Tnfrsf11a Tumor necrosis factor receptor superfamily member 11A, Mus musculus

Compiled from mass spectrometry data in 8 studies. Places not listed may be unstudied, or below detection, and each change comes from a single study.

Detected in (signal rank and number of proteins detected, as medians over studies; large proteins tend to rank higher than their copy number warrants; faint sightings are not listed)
• urine; no. 380 of 580 (3 studies, 150 to 990)
• intestinal epithelial cells; no. 3100 of 7300 (1 study)
• colon epithelium (Mus musculus with Citrobacter rodentium); no. 3500 of 6300 (1 study)
• colon epithelial cells; no. 4600 of 7300 (2 studies, 4400 to 4800)

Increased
• CRM12 C. rodentium-attached cells (6 dpi) vs uninfected, in EpCAM+ colonic epithelial cells sorted from distal colon of C57BL/6 mice: 1.4-fold (n=3)
• wild-type Citrobacter rodentium infection vs uninfected, in intestinal epithelial cells isolated from the colon of mice: 1.4-fold (n=2)

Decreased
• C. rodentium-attached vs non-attached cells, wild-type infection at 6 dpi, in EpCAM+ colonic epithelial cells sorted from distal colon of C57BL/6 mice: 1.5-fold (n=3)
• C. rodentium-attached vs non-attached cells, CRM12 infection at 6 dpi, in EpCAM+ colonic epithelial cells sorted from distal colon of C57BL/6 mice: 1.6-fold (n=3)